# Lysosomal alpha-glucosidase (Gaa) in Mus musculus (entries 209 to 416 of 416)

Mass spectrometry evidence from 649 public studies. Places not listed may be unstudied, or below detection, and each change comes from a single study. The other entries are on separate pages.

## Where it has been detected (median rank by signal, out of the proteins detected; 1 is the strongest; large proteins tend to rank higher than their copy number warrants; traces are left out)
• lung: rank 2800 of 6300 (14 studies, middle half 2000 to 3200)
• thoracic aorta: rank 3100 of 7900 (1 study)
• Th2 cells: rank 2900 of 7200 (2 studies)
• bone marrow neutrophils: rank 2100 of 3400 (1 study)
• Purkinje cells: rank 1800 of 2600 (1 study)
• spinal cord: rank 2000 of 3400 (4 studies, 1400 to 2100)
• spleen: rank 2900 of 6600 (11 studies, middle half 2300 to 3200)
• peritoneal macrophages: rank 2900 of 6800 (1 study)
• peritoneal exudate cells: rank 2400 of 4700 (1 study)
• brown adipose tissue: rank 2800 of 6100 (3 studies, 2700 to 3500)
• left ventricle: rank 2500 of 4900 (4 studies, 2100 to 2900)
• embryonic stem cells: rank 2600 of 5200 (18 studies, middle half 2200 to 2900)
• visceral adipose tissue: rank 2900 of 6300 (2 studies, 2400 to 3400)
• retinal progenitor cells: rank 2500 of 4700 (1 study)
• cecum: rank 2400 of 4200 (1 study)
• cytotoxic T cells: rank 3000 of 6600 (5 studies, 2400 to 3600)
• paw skin: rank 3100 of 6900 (2 studies, 2900 to 3400)
• glomeruli: rank 3800 of 9700 (1 study)
• intestinal organoids: rank 2800 of 5300 (2 studies, 2500 to 3100)
• T cells: rank 3200 of 6800 (2 studies, 3100 to 3300)
• thymus: rank 3400 of 7900 (2 studies, 3200 to 3700)
• subcutaneous adipose tissue: rank 3100 of 6200 (2 studies, 2500 to 3600)
• pancreatic cancer organoids: rank 2800 of 5100 (1 study)
• colon epithelial cells: rank 3000 of 5800 (4 studies, 1700 to 3200)
• morula: rank 2600 of 4300 (2 studies, 1500 to 3700)
• small intestine: rank 3100 of 6000 (2 studies, 2700 to 3500)
• soleus muscle: rank 2800 of 4600 (4 studies, 1400 to 2800)
• lung neutrophils: rank 2500 of 3800 (1 study)
• nucleus pulposus: rank 2700 of 4300 (1 study)
• right ventricle: rank 2900 of 4900 (3 studies, 2300 to 3000)
• intestinal crypts: rank 2700 of 4100 (1 study)
• kidney tubules: rank 3300 of 6100 (2 studies)
• small intestine epithelium: rank 3000 of 4900 (1 study)
• right atrium: rank 3200 of 5500 (2 studies, 2700 to 3700)
• Th17 cells: rank 3400 of 6000 (1 study)
• left atrium: rank 3200 of 5300 (2 studies, 2800 to 3500)
• cortical GFP-negative cells: rank 3000 of 4700 (1 study)
• liver-recruited macrophages: rank 3000 of 4600 (1 study)
• activated B cells: rank 3900 of 7800 (2 studies, 3500 to 4200)
• preCFU-E bone marrow progenitors: rank 2900 of 4400 (1 study)
• naive CD4+ T cells: rank 3000 of 4500 (1 study)
• round spermatids: rank 3800 of 7000 (1 study)
• adipose tissue: rank 3600 of 6500 (1 study)
• bone marrow monocytes: rank 2900 of 4200 (1 study)
• small cell lung cancer cells: rank 3500 of 5700 (1 study)
• forearm bone: rank 3700 of 6400 (1 study)
• CD4+ T cells: rank 4100 of 7400 (3 studies, 3700 to 4200)
• pelvis: rank 3800 of 6100 (1 study)
• embryo: rank 3700 of 5700 (1 study)
• kidney glomerulus: rank 4700 of 8800 (1 study)
• B cells: rank 4800 of 7200 (2 studies, 4700 to 4900)
• hippocampal graft (Homo sapiens with Mus musculus): rank 5200 of 7600 (1 study)
• posterior presomitic mesoderm: rank 5400 of 7800 (1 study)
• anterior presomitic mesoderm: rank 5400 of 7800 (1 study)
• somites: rank 5400 of 7800 (1 study)

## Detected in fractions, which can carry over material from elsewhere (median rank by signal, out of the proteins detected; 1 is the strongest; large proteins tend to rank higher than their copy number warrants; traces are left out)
• primary myoblasts, cytoplasm: rank 160 of 3800 (1 study)
• MC38 cells, culture medium: rank 170 of 1800 (1 study)
• B16-F10 cells, extracellular vesicles: rank 180 of 1400 (2 studies, 150 to 200)
• brain, peptide fraction (molecular weight cut-off filtrate): rank 130 of 680 (1 study)
• B16-F1R2 cells, extracellular vesicles: rank 200 of 1500 (1 study)
• cancer-associated fibroblasts, culture medium: rank 310 of 3400 (1 study)
• MIN6 cells, extracellular vesicles: rank 170 of 1100 (1 study)
• Tm1 cells, culture medium: rank 170 of 940 (1 study)
• hepatic stellate cells, cytosol: rank 310 of 3100 (1 study)
• 9091 pancreatic cancer cells, culture medium: rank 340 of 2700 (1 study)
• dental epithelium, nucleus: rank 300 of 2000 (1 study)
• B16-F1 cells, extracellular vesicles: rank 280 of 1500 (1 study)
• kidney tubular epithelial cells, mitochondria: rank 320 of 1400 (1 study)
• embryonic fibroblasts, membranes: rank 580 of 3700 (1 study)
• 8661 pancreatic cancer cells, culture medium: rank 500 of 2600 (1 study)
• brain, membranes: rank 770 of 4300 (2 studies, 680 to 860)
• liver, mitochondria: rank 560 of 2200 (3 studies, 370 to 650)
• astrocytes, culture medium: rank 710 of 3400 (1 study)
• mesothelial cells, membranes: rank 960 of 6000 (1 study)
• cortical neuron soma, soma: rank 960 of 5800 (1 study)
• small intestinal epithelial cells, cytosol: rank 890 of 4900 (1 study)
• C2C12 cells, cytoplasm: rank 1100 of 6900 (1 study)
• hepatic stellate cells, membranes: rank 840 of 3900 (1 study)
• pancreatic cancer cells, culture medium: rank 750 of 2800 (1 study)
• inferior colliculus, synaptosome-enriched P2 fraction: rank 1000 of 4700 (1 study)
• brain, extracellular vesicles: rank 910 of 3700 (1 study)
• bone marrow, cytoplasm: rank 1500 of 8000 (1 study)
• brain, synaptic vesicles: rank 940 of 3100 (1 study)
• brown adipocytes, mitochondria: rank 960 of 3200 (1 study)
• liver, cytoplasm: rank 1400 of 6600 (1 study)
• bone marrow, membranes: rank 1700 of 8500 (1 study)
• hippocampus, synaptosomes: rank 1500 of 6400 (2 studies, 1200 to 1700)
• cerebral cortex, synaptosomes: rank 1500 of 6400 (2 studies, 1100 to 1900)
• small intestinal epithelial cells, membranes: rank 1700 of 6400 (1 study)
• hippocampus, cytosol: rank 2200 of 7800 (1 study)
• striatum, synaptosomes: rank 2200 of 7800 (1 study)
• cerebral cortex, synaptoneurosomes: rank 2300 of 8600 (1 study)
• brain microvessels, microvascular fragments: rank 2700 of 9100 (1 study)

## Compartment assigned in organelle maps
• lysosome: kidney, liver, E14TG2a cells

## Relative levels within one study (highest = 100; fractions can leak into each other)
• blastocyst 100, morula 20
• liver 100, brain 72, kidney 43
• lung 100, kidney 72, spleen 28
• cultured microglia 100, BV-2 cells 84, microglia 25
• liver 100, brain 69, kidney 47
• liver 100, brain 83, skeletal muscle 79, heart 67, down to small intestine 38
• dorsal root ganglion 100, dorsal spinal cord 48, sciatic nerve 26, paw skin 18
• fractions of 4T1 cells: blebbisomes 100, 2800 g pellet 67, small extracellular vesicles 33, motile vesicles 29, down to large extracellular vesicles 27

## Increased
• low-quality vs standard-quality feeder layer, medium at 16 h, in conditioned medium of lethally irradiated mouse 3T3-J2 fibroblast feeder cells: 1.9-fold (n=3)
• LPS + IL-4 stimulation vs naive, in primary B cells from mouse lymph nodes, activated in culture: 6.2-fold (n=3)
• activated vs naive, in primary B cells from mouse lymph nodes: 4.8-fold (n=3)
• LPS and IL-4 (24 h) vs naive, in CD19+ B cells sorted from lymph nodes of adult C57BL/6 mice: 1.7-fold (n=3)
• TLR9 ligand added vs none, in wild-type B cells stimulated with anti-IgM and anti-CD40, in splenic CD23+ B cells from mice, purified and stimulated in vitro: 1.7-fold (n=4)
• TLR9 ligand added vs none, in Rock1 knockout B cells stimulated with anti-IgM and anti-CD40, in splenic CD23+ B cells from mice, purified and stimulated in vitro: 1.6-fold (n=4)
• anti-CD40 (40 h) vs naive, in B cells purified from lymph nodes of adult C57BL/6 mice: 1.9-fold (n=3)
• anti-CD40 + IL-4 (40 h) vs naive, in B cells purified from lymph nodes of adult C57BL/6 mice: 3.6-fold (n=3)
• anti-IgM (40 h) vs naive, in B cells purified from lymph nodes of adult C57BL/6 mice: 2.7-fold (n=3)
• anti-IgM + anti-CD40 (40 h) vs naive, in B cells purified from lymph nodes of adult C57BL/6 mice: 2.3-fold (n=3); this study has 2 more such comparisons
• quizartinib (24 h) vs untreated, in mouse Ba/F3 cells expressing FLT3-ITD with the insertion in the juxtamembrane domain: 1.7-fold (n=4)
• quizartinib (24 h) vs untreated, in mouse Ba/F3 cells expressing FLT3-ITD with the insertion in the tyrosine kinase domain: 1.5-fold (n=4)
• Compound 27 Elovl1 inhibitor (5 days) vs vehicle, in cytoplasmic fraction of bone marrow cells from INR leukemic mice co-cultured with bone marrow endothelial cells: 1.6-fold (n=3)
• neonatal vs normal-hearing adult, in cochleae of male BALB/c mice vs cochleae of adult male BALB/c mice: 3.6-fold (n=3)
• CYLD-deficient vs wild-type, day 3 of reprogramming, in mouse embryonic fibroblasts and early iPSC colonies during reprogramming with Yamanaka factors: 1.9-fold (n=3)
• Dmxl1 and Dmxl2 double knockout vs control sgRNA, in conditioned Opti-MEM medium (secretome) of doxycycline-induced Cas9 mouse embryonic fibroblasts: 6.1-fold (n=5)
• 8 weeks high-fat diet vs 8 weeks regular chow, in epididymal visceral white adipose tissue of mice: 14-fold (n=5)
• 4 weeks high-fat diet then 4 weeks chow vs 8 weeks regular chow, in epididymal visceral white adipose tissue of mice: 13-fold (n=5)
• Elp3 knockout vs control, both with 50 nM rapamycin, in mouse EPP2 pancreatic cancer cells with doxycycline-induced Cas9: 1.7-fold (n=5)
• 50 nM rapamycin (40 h) vs DMSO in Ctu1 knockout cells, in mouse EPP2 pancreatic cancer cells with doxycycline-induced Cas9: 1.7-fold (n=5)
• 50 nM rapamycin (40 h) vs DMSO in Elp3 knockout cells, in mouse EPP2 pancreatic cancer cells with doxycycline-induced Cas9: 1.7-fold (n=5)
• type 2 diabetes (DMSO vehicle) vs healthy control, in hippocampus of adult mice: 1.8-fold (n=4)
• CMTR1 conditional knockout (Emx1-Cre) vs wild type, in hippocampus of 10-week-old male mice: 1.6-fold (n=4)
• Stard7 intestinal epithelial knockout vs Stard7 floxed control, in Apc+/Min mice, in intestinal crypts from 100-day-old Apc+/Min mice: 1.9-fold (n=5)
• unilateral ureteral obstruction vs sham operation, in kidney of adult mice: 7.9-fold (n=5)
• NPLC0393 vs no NPLC0393, both with CCl4, in liver of male C57BL/6 mice: 1.4-fold (n=3)
• 450 mOsm/l medium vs 350 mOsm/l control, both at 37 °C, in quiescent primary lung fibroblasts from mice, grown to confluence in culture: 2-fold (n=2)
• osmotic stress (sucrose 450 mosm/L, 24 h) vs control medium, both mock transfected, in mouse embryonic fibroblast (MEF) cells: 1.6-fold (n=5)
• tirapazamine-resistant subline (kept in 5 µM tirapazamine) vs parental line, in mouse MH22a hepatoma cells: 1.4-fold (n=3)
• P0 vs E17, in neocortex lysate of CD-1 mice: 1.8-fold (n=3)
• hydrogen peroxide-induced senescence vs untreated, in NIH 3T3 mouse fibroblasts: 3.3-fold (n=4)
• valinomycin with oleic acid vs valinomycin alone, in mouse NIH-3T3 fibroblasts: 2-fold (n=3)
• ERK inhibitor (24 h) vs DMSO, in primary myoblasts isolated from mouse gastrocnemius muscle and expanded in culture: 2-fold (n=3)
• hormone pellet (8 weeks) vs untreated, in prostate tissue of mice: 2.3-fold (n=7)
• DMXAA (4 h) vs DMSO, in serum-free conditioned medium of mouse RAW264.7 macrophage cells: 1.9-fold (n=3)
• round spermatids vs late diplotene spermatocytes, in sorted male germ cells from mouse testis: 2.8-fold (n=3)
• p300/CBP double knockout (day 5) vs wild type, in tibialis anterior skeletal muscle of adult mice: 1.5-fold (n=3)
• dietary restriction vs ad libitum feeding, in small intestinal crypts of young mice: 1.9-fold (n=4)
• smooth muscle-specific LRP1 knockout vs wild type, in superior mesenteric artery of 14-week-old mice: 2.8-fold (n=4)
• human aromatase overexpression (AROM+) vs wild type, in testis of 11-month-old male mice: 2-fold (n=3)
• miR-29a LNA antagomir vs scrambled LNA, group S, in visual cortex of adult mice: 1.8-fold (n=4)

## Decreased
• Eif4a1 knockout vs wild type, in splenic B cells from Cd23-cre mice activated for 24 h on CD40L-expressing feeder cells with IL-4: 2.1-fold (n=3)
• Mtch2 siRNA knockdown vs control siRNA, in mitochondria isolated from immortalized mouse brown adipocytes differentiated in culture: 1.5-fold (n=4)
• sorafenib vs DMSO, in C2C12 mouse myotubes: 1.7-fold (n=3)
• day 3 vs day 0 of reprogramming, wild-type, in mouse embryonic fibroblasts and early iPSC colonies during reprogramming with Yamanaka factors: 2-fold (n=3)
• day 3 vs day 0 of reprogramming, CYLD-deficient, in mouse embryonic fibroblasts and early iPSC colonies during reprogramming with Yamanaka factors: 1.6-fold (n=3)
• 24 h of epiblast-like cell induction vs untreated, in mouse embryonic stem cells (E14TG2a) differentiated towards epiblast-like cells: 4.1-fold (n=4)
• 48 h of epiblast-like cell induction vs untreated, in mouse embryonic stem cells (E14TG2a) differentiated towards epiblast-like cells: 8.4-fold (n=4)
• 72 h of epiblast-like cell induction vs untreated, in mouse embryonic stem cells (E14TG2a) differentiated towards epiblast-like cells: 3.6-fold (n=4)
• serum/LIF steady state vs 2iL ground state, in mouse E14Tg2a embryonic stem cells: 1.5-fold (n=3)
• epiblast-like stem cells (72 h) vs 2iL ground state, in mouse E14Tg2a embryonic stem cells: 1.7-fold (n=3)
• NOD vs B6 strain background, in mouse embryonic stem cell lines cultured in 2i medium without feeders: 1.3-fold (n=9)
• epiblast-like cells (48 h differentiation) vs naive embryonic stem cells, both wild type, in epiblast-like cells differentiated for 48 h from mouse J1 embryonic stem cells vs naive mouse J1 embryonic stem cells cultured in 2i/LIF: 3.7-fold (n=3)
• 48 h vs 0 h, in mouse embryonic stem cell-derived gastruloids: 1.5-fold (n=3)
• 72 h vs 0 h, in mouse embryonic stem cell-derived gastruloids: 1.8-fold (n=3)
• 96 h vs 0 h, in mouse embryonic stem cell-derived gastruloids: 1.8-fold (n=3)
• 120 h vs 0 h, in mouse embryonic stem cell-derived gastruloids: 1.7-fold (n=3)
• day 4 neutrophils vs day 0 progenitors, control cells, in neutrophils differentiated from mouse Hoxb8 cells for 4 days vs mouse Hoxb8 cell-derived progenitors, before differentiation: 1.9-fold (n=3)
• 4 weeks vs 1 week of age, in kidney of C57BL/6J mice: 1.5-fold (n=10)
• ischemia-reperfusion injury vs sham, both on methionine-deprived diet, in kidney of male mice: 1.6-fold (n=3)
• ethanol vs untreated, in wild-type cells, in mouse kidney medullary (KM) cells: 2.1-fold (n=3)
• DEN-induced tumor vs saline-treated liver, in mitochondria isolated from liver of adult C3H/HeJ mice: 1.6-fold (n=8)
• hepatocyte-specific HyD-LIR-Venus expression (Alb-Cre) vs HyD-LIR flox/flox control without Cre, in livers of 5-week-old HyD-LIR flox/flox mice: 1.7-fold
• CDAHFD vs regular chow, in liver of mice: 1.5-fold (n=6)
• CCl4 vs olive oil control, in liver of male C57BL/6 mice: 1.6-fold (n=3)
• high-fat diet vs normal chow diet, in liver of adult male C57BL/6J mice: 2.4-fold (n=2)
• hepatocyte Tsc1 knockout vs wild type, in livers of adult female mice after 24 h fasting: 1.6-fold (n=4)
• hepatocyte Tsc1 knockout with RagA GTP vs wild type, in livers of adult female mice after 24 h fasting: 1.8-fold (n=4)
• high-fat diet vs regular chow diet, 3 months, in liver of Ldlr-deficient mice: 2.4-fold (n=6)
• high-fat diet vs regular chow diet, 6 months, in liver of Ldlr-deficient mice: 2.8-fold (n=6)
• liver-specific Lonp1 knockout vs wild type, in liver of mice: 1.6-fold (n=3)
• old (19-21 months) vs young adult (3-4 months), in liver of mice: 1.7-fold (n=5)
• hepatocyte-specific Atg7 knockout vs control, in cytoplasmic fraction of livers from 3-month-old C57BL/6 mice: 2-fold
• hepatocyte Atg7 knockout with p62 T352A vs control, in cytoplasmic fraction of livers from 3-month-old C57BL/6 mice: 2.1-fold
• high-fat diet vs normal chow diet, in liver of mice: 1.8-fold (n=8)
• low arginine vs normal arginine medium, both with DMSO, in mouse MBEC4 brain microvascular endothelial cells: 1.9-fold (n=3)
• low arginine vs normal arginine medium, both with GCN2iB, in mouse MBEC4 brain microvascular endothelial cells: 1.8-fold (n=3)
• EVs from cytokine-treated cells vs EVs from untreated cells, in small extracellular vesicles secreted by mouse MIN6 beta cells: 97-fold (n=3)
• bafilomycin A1 vs mock, in MutuDC dendritic cell line from mouse: 1.5-fold (n=3)
• valinomycin vs vehicle, in mouse NIH-3T3 fibroblasts: 1.7-fold (n=3)
• Erk1 R84H vs wild-type Erk1, day 1, in NIH3T3 mouse fibroblast stable clones expressing human Erk1: 1.7-fold (n=3)
• BB94 vs DMSO, in conditioned medium of cultured pancreatic cancer cells derived from KPCP mouse tumors: 2-fold (n=3)
• zygotene vs leptotene spermatocytes, in sorted male germ cells from mouse testis: 1.7-fold (n=3)
• early diplotene vs late pachytene spermatocytes, in sorted male germ cells from mouse testis: 1.8-fold (n=3)

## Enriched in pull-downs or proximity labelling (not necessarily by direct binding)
• LysoTag lysosome IP vs mock IP, wild-type VPS35, in anti-HA pull-downs from immortalized mouse embryonic fibroblasts: 45-fold (n=6)
• LysoTag lysosome IP vs mock IP, VPS35 D620N, in anti-HA pull-downs from immortalized mouse embryonic fibroblasts: 51-fold (n=6)
• LysoTag lysosome IP vs mock IP, in anti-HA pull-downs from homozygous VPS35 D620N knock-in mouse embryonic fibroblasts: 20-fold (n=6)
• TMEM192-3xHA Lyso-IP vs TMEM192-2xFlag control IP, in lysosomal immunoprecipitates from doxycycline-inducible Cas9 mouse embryonic fibroblasts expressing TMEM192 tags: 4.7-fold (n=4)
• HRP-coated E. coli phagosome labeling vs unlabeled E. coli control, in phagosome lumen proximity-labeling pull-downs from immortalized mouse bone marrow-derived macrophages: 3.8-fold (n=3)
• hydroxylamine-treated vs no-hydroxylamine control, untreated cells, in acyl-biotin exchange pull-downs from immortalized mouse bone marrow-derived macrophages: 3.6-fold (n=3)
• hydroxylamine-treated vs no-hydroxylamine control, LPS-stimulated cells, in acyl-biotin exchange pull-downs from immortalized mouse bone marrow-derived macrophages: 3.8-fold (n=3)
• LysoTag (L+) lysosome IP vs control (L-) IP, in lysosome immunoprecipitates from liver of adult mice: 84-fold (n=3)
• TMEM192-3xHA anti-HA LysoIP vs untagged background, cells without human APOE, in anti-HA lysosome immunoprecipitates from mouse Neuro-2a neuroblastoma cells: 57-fold (n=3)
• TMEM192-3xHA anti-HA LysoIP vs untagged background, cells expressing human APOE3, in anti-HA lysosome immunoprecipitates from mouse Neuro-2a neuroblastoma cells: 42-fold (n=3)
• TMEM192-3xHA anti-HA LysoIP vs untagged background, cells expressing human APOE4, in anti-HA lysosome immunoprecipitates from mouse Neuro-2a neuroblastoma cells: 58-fold (n=3)

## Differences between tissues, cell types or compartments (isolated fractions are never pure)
• MDVs vs parental mitochondria, PINK1 wild-type, in Mus musculus brain: 6.9-fold higher (n=3)
• brain capillary fraction vs whole brain lysate, in Mus musculus: 1.9-fold lower (n=4)
• dorsal spinal cord vs dorsal root ganglia, in Mus musculus: 2-fold lower (n=6)
• RFP-positive vs reporter-negative cells, in FACS-sorted cells from mouse embryonic stem cell-derived gastruloids: 1.9-fold higher (n=3)
• kidney vs brain, in Mus musculus: 1.7-fold lower (n=2)
• kidney vs brain, in Mus musculus: 1.5-fold lower (n=2)
• liver vs brain, in Mus musculus: 1.4-fold higher (n=2)
• nucleus vs whole cell input, in mouse neural stem cells: 1.9-fold lower (n=4)
• sorted mast cells vs total peritoneal exudate cells, in Mus musculus: 2.1-fold higher (n=6)
• right atrium vs right ventricle, in heart tissue of mice: 1.7-fold higher (n=3)